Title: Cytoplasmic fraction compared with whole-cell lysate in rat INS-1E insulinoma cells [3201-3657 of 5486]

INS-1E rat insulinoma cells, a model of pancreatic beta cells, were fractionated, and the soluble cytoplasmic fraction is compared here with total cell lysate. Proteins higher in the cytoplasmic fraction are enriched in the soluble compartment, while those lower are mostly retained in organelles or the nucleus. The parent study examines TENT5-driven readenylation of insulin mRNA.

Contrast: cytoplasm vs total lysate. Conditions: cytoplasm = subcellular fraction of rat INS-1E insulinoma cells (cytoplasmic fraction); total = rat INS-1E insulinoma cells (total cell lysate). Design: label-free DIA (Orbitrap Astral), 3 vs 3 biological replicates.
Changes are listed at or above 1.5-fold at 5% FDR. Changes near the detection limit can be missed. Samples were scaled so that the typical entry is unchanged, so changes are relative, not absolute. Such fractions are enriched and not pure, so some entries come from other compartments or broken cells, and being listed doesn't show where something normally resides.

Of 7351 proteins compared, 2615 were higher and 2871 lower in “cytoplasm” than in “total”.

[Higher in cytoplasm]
gene	factor
Hspbap1	2-fold
Ehd1	2-fold
Ncapd2	2-fold
Wars1	2-fold
Psmd8	2-fold
Fntb	2-fold
Npepps	2-fold
Mapre3	2-fold
Maged2	2-fold
Cluh	2-fold
Septin2	2-fold
Pgm2	2-fold
Eif2b5	2-fold
Dennd4c	2-fold
Gda	2-fold
Psmd5	2-fold
Tbc1d4	2-fold
Gstt1	2-fold
Gmfg	2-fold
Pyroxd1	2-fold
Akap10	2-fold
F8a1	2-fold
Rap1gap	2-fold
Ppp1r7	2-fold
Vipas39	2-fold
Trappc11	2-fold
Cyfip1	2-fold
Tubb5	2-fold
Arhgef7	2-fold
Fhip1a	2-fold
Chmp3	2-fold
Fbxl18	2-fold
Ppp2r5b	2-fold
Dffa	2-fold
Kbtbd2	2-fold
Tbc1d15	2-fold
Nub1	2-fold
Myl9	2-fold
Psme2	2-fold
Dcun1d2	2-fold
Chd1l	2-fold
Hsp90aa1	2-fold
Psmb8	2-fold
Trappc13	2-fold
Mid1ip1	2-fold
Ahcyl1	2-fold
Wdcp	2-fold
Pitpnb	2-fold
Mindy3	2-fold
Mettl1	2-fold
Dlgap5	2-fold
Otub2	2-fold
Pus3	2-fold
Otulin	2-fold
Septin5	2-fold
AABR07021573.2	2-fold
Arhgef5	2-fold
Strn4	2-fold
Gins3	2-fold
Tarbp1	2-fold
Dnaaf5	2-fold
ENSRNOG00000070921	2-fold
Bzw2	2-fold
Rpgr	2-fold
Gins2	2-fold
Pdzrn4	2-fold
Dnajc24	2-fold
Blnk	2-fold
Wdr37	2-fold
Fam114a1	2-fold
Fam117b	2-fold
Tubb3	2-fold
Pitpnm1	2-fold
Sh2d5	2-fold
Ube2q1	2-fold
Arhgef16	2-fold
Sik2	2-fold
Foxo1	2-fold
Tpt1	1.9-fold
Gripap1	1.9-fold
Rnh1	1.9-fold
Mms19	1.9-fold
Vil1	1.9-fold
Asb13	1.9-fold
Nudcd1	1.9-fold
Plekha2	1.9-fold
Psma5	1.9-fold
Chmp1b2	1.9-fold
Nt5c	1.9-fold
Fpgt	1.9-fold
Amd1	1.9-fold
Zwint	1.9-fold
Isyna1	1.9-fold
Fbxw11	1.9-fold
Cadps	1.9-fold
Evpl	1.9-fold
Rabgap1	1.9-fold
Actr3b	1.9-fold
Ppp4r1	1.9-fold
Ist1	1.9-fold
Chmp7	1.9-fold
Camk4	1.9-fold
Map4k2	1.9-fold
Ppp6r2	1.9-fold
Pi4kb	1.9-fold
Appl2	1.9-fold
Smap2	1.9-fold
Ksr1	1.9-fold
Ccdc92	1.9-fold
Lancl3	1.9-fold
Samd4b	1.9-fold
G6pdx	1.9-fold
Map4k5	1.9-fold
Zfp704	1.9-fold
Adprhl1	1.9-fold
Apba2	1.9-fold
Smyd2	1.9-fold
Eif2ak1	1.9-fold
Tgs1	1.9-fold
Sugt1	1.9-fold
Dph6	1.9-fold
Phkg1	1.9-fold
ENSRNOG00000062438	1.9-fold
Stat3	1.9-fold
Srgap3	1.9-fold
Larp6	1.9-fold
Foxo3	1.9-fold
Ppa1	1.9-fold
Tcaf1	1.9-fold
Stip1	1.9-fold
Wwc3	1.9-fold
Git1	1.9-fold
Wipi1	1.9-fold
Rit2	1.9-fold
Irf6	1.9-fold
Trappc3	1.9-fold
Rcan3	1.9-fold
Tbc1d17	1.9-fold
Znhit2	1.9-fold
Atxn10	1.9-fold
Hmgn5	1.9-fold
Cops4	1.9-fold
Rlig1	1.9-fold
Cryz	1.9-fold
Nbea	1.9-fold
Arfip2	1.9-fold
Tsen2	1.9-fold
Ralgdsl2	1.9-fold
Gca	1.9-fold
Aftph	1.9-fold
Drap1	1.9-fold
Casp9	1.9-fold
Carmil2	1.9-fold
Acaca	1.9-fold
Ipo7	1.9-fold
Rrm2b	1.9-fold
Cul2	1.9-fold
Arhgef6	1.9-fold
Ap3d1	1.9-fold
Pitpnc1	1.9-fold
Sri	1.9-fold
Nfkbib	1.9-fold
Septin8	1.9-fold
Nek1	1.9-fold
Tubb4a	1.9-fold
Naca	1.9-fold
Stmn2	1.9-fold
Ubr7	1.9-fold
Aasdhppt	1.9-fold
Pdcd2l	1.9-fold
Psmc5	1.9-fold
Mical3	1.9-fold
Kiz	1.9-fold
Ube2q2	1.9-fold
Evi5l	1.9-fold
Wnk3	1.9-fold
Parg	1.9-fold
Mapk14	1.9-fold
Cdc45	1.9-fold
Ap3m2	1.9-fold
Hook3	1.9-fold
Prkci	1.9-fold
Gipc1	1.9-fold
Capza2	1.9-fold
Lrsam1	1.9-fold
Nek3	1.9-fold
Dnal4	1.9-fold
Helb	1.9-fold
Cops5	1.9-fold
Unc119	1.9-fold
Tango2	1.9-fold
Prepl	1.9-fold
Heatr6	1.9-fold
Gcc1	1.9-fold
Epm2a	1.9-fold
Ric8b	1.9-fold
Tiprl	1.9-fold
Nbeal2	1.9-fold
Huwe1	1.9-fold
Gsdma	1.9-fold
Cyp2c55	1.9-fold
Tnip1	1.9-fold
Dennd5a	1.9-fold
Ipo8	1.9-fold
Iqsec3	1.9-fold
Cct8	1.9-fold
Capza1	1.9-fold
Mapk1	1.9-fold
Sncb	1.9-fold
Spire1	1.9-fold
Mdp1	1.9-fold
Reps2	1.9-fold
Msto1	1.9-fold
Pdcd6	1.9-fold
Cotl1	1.9-fold
Rgs3	1.9-fold
Dnajb5	1.9-fold
Mlst8	1.9-fold
Tceanc	1.9-fold
Filip1	1.9-fold
Cep97	1.9-fold
N6amt1	1.9-fold
Mcc	1.9-fold
Ap3m1	1.9-fold
Cmip	1.9-fold
Ddah1	1.9-fold
Ahcy	1.9-fold
Dnai1	1.9-fold

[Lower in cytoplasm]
symbol	factor
Top2a	4.1-fold
Dsg2	4.1-fold
Utp18	4.1-fold
Tada3	4.1-fold
Dgcr8	4.1-fold
Arfgap3	4.1-fold
Fbln1	4.1-fold
Mcrs1	4.1-fold
Ptpra	4.1-fold
Zfp207	4.1-fold
Ccdc22	4.1-fold
Phf14	4.1-fold
Retreg3	4.1-fold
Rhob	4-fold
Fubp3	4-fold
Ewsr1	4-fold
Med25	4-fold
Taf1	4-fold
Cgnl1	4-fold
Btg3	4-fold
Bbx	4-fold
Slc41a1	4-fold
Ptprt	4-fold
Gtf2h4	4-fold
Gtf3c6	4-fold
Copz1	4-fold
Hadh	4-fold
Dcbld1	4-fold
Casd1	4-fold
Rab36	3.9-fold
Gatad1	3.9-fold
Kat6b	3.9-fold
Sema3g	3.9-fold
Vat1	3.9-fold
Epb41	3.9-fold
Il1r1	3.9-fold
Rbm33	3.9-fold
Prkdc	3.9-fold
Bmp2k	3.9-fold
Wrn	3.9-fold
Fahd2a	3.9-fold
Xrn2	3.9-fold
Vwa5b2	3.9-fold
Fbxl20	3.9-fold
Dsc2	3.9-fold
Arfgap2	3.9-fold
Cacnb2	3.9-fold
Med13	3.9-fold
Arcn1	3.9-fold
Chaf1a	3.9-fold
Copg2	3.9-fold
Plekha6	3.8-fold
Nt5e	3.8-fold
Trim24	3.8-fold
Wdr75	3.8-fold
Gtpbp6	3.8-fold
Specc1l	3.8-fold
Jmjd1c	3.8-fold
Clasp2	3.8-fold
Reep4	3.8-fold
Sf3b3	3.8-fold
Taf6	3.8-fold
Vps41	3.8-fold
Ccny	3.8-fold
Commd4	3.8-fold
Brd8	3.8-fold
Nkx2-2	3.8-fold
Vps72	3.8-fold
Pom121	3.8-fold
Chd8	3.8-fold
Tmem179b	3.8-fold
Kdm1b	3.8-fold
Commd1	3.8-fold
Fmr1	3.8-fold
Ring1	3.8-fold
Insm1	3.8-fold
Cox7c	3.7-fold
Scamp3	3.7-fold
Zdhhc5	3.7-fold
Rundc1	3.7-fold
Fbxl17l1	3.7-fold
Nop58	3.7-fold
Nacad	3.7-fold
Zfp598	3.7-fold
Fam133b	3.7-fold
Alkbh5	3.7-fold
Mgrn1	3.7-fold
Ccnt1	3.7-fold
Mpp2	3.7-fold
Kif26a	3.7-fold
Zscan26	3.7-fold
Pi4k2b	3.7-fold
Med4	3.7-fold
Erbin	3.7-fold
Kansl2	3.7-fold
Rps15	3.7-fold
Jade2	3.7-fold
Gmeb2	3.7-fold
Myrf	3.6-fold
Hibch	3.6-fold
Grsf1	3.6-fold
Znf830	3.6-fold
Lrfn3	3.6-fold
Yipf1	3.6-fold
L3mbtl2	3.6-fold
Cxadrl1	3.6-fold
Rabl3	3.6-fold
Sgsm1	3.6-fold
Rpl7l1	3.6-fold
Exosc10	3.6-fold
Fxr1	3.6-fold
Zc3hav1	3.6-fold
Trip12	3.6-fold
Syn3	3.6-fold
Alpl	3.6-fold
Mrto4	3.6-fold
Ptprk	3.6-fold
Gigyf2	3.6-fold
Ptpn4	3.6-fold
Nfia	3.6-fold
Gk	3.6-fold
Polb	3.6-fold
Pnkp	3.6-fold
ENSRNOG00000069809	3.6-fold
Drosha	3.6-fold
Tasor	3.6-fold
Scfd1	3.6-fold
Dennd10	3.6-fold
Creb1	3.6-fold
Dhx33	3.5-fold
Baz1a	3.5-fold
Phf10	3.5-fold
Rab6b	3.5-fold
Acot3	3.5-fold
Mtx3	3.5-fold
Prpf4	3.5-fold
Chga	3.5-fold
Zbtb14	3.5-fold
Aff4	3.5-fold
Shmt2	3.5-fold
Whamm	3.5-fold
Spindoc	3.5-fold
Ranbp6	3.5-fold
Zfp62	3.5-fold
Tacc1	3.5-fold
Atf1	3.5-fold
Rcor2	3.5-fold
Vti1a	3.5-fold
Napb	3.5-fold
Zbed6	3.5-fold
Gnl2	3.5-fold
Ash2l	3.5-fold
Armcx3	3.5-fold
Med8	3.5-fold
Hycc1	3.5-fold
Nudt16l1	3.4-fold
Dcx	3.4-fold
Runx1	3.4-fold
Kat5	3.4-fold
Nsmce2	3.4-fold
Ddx55	3.4-fold
Haspin	3.4-fold
Vps35l	3.4-fold
Daxx	3.4-fold
Inip	3.4-fold
Shprh	3.4-fold
Prrt1b	3.4-fold
Chp1	3.4-fold
Msl1	3.4-fold
Hdac1	3.4-fold
Taf13	3.4-fold
Fhdc1	3.4-fold
Fam111a	3.4-fold
Jrkl	3.4-fold
Hnrnpd	3.4-fold
Bcl7c	3.4-fold
Rae1	3.4-fold
Phf21b	3.4-fold
Coil	3.3-fold
Morc3	3.3-fold
Lysmd4	3.3-fold
Papolg	3.3-fold
Med27	3.3-fold
Snrpb	3.3-fold
Zbtb2	3.3-fold
Aurkb	3.3-fold
Ncoa6	3.3-fold
Rbm7	3.3-fold
Rab8a	3.3-fold
Nhp2	3.3-fold
Cdca3	3.3-fold
Anapc11	3.3-fold
A1cf	3.3-fold
Hnf4a	3.3-fold
Syne1	3.3-fold
Rbbp5	3.3-fold
Llph	3.3-fold
Top2b	3.3-fold
Tmem98	3.3-fold
Irf2bp1	3.3-fold
Wdr36	3.3-fold
Rsbn1l	3.2-fold
Phf12	3.2-fold
Kank1	3.2-fold
Med15	3.2-fold
Tma16	3.2-fold
Gdap2	3.2-fold
Entrep2	3.2-fold
Tcf12	3.2-fold
Nr2f6	3.2-fold
Snap47	3.2-fold
Sfmbt1	3.2-fold
Arb2a	3.2-fold
Daglb	3.2-fold
Phf8	3.2-fold
Pbx3	3.2-fold
Rab8b	3.2-fold
Vps26c	3.2-fold
Zfp768	3.2-fold
Cep170b	3.2-fold
Btd	3.2-fold
Dapk1	3.2-fold
Wdr5	3.2-fold
Efna5	3.2-fold
Thap11	3.2-fold
Wtap	3.2-fold
Uvssa	3.2-fold
Gprc5b	3.2-fold
Rab33b	3.2-fold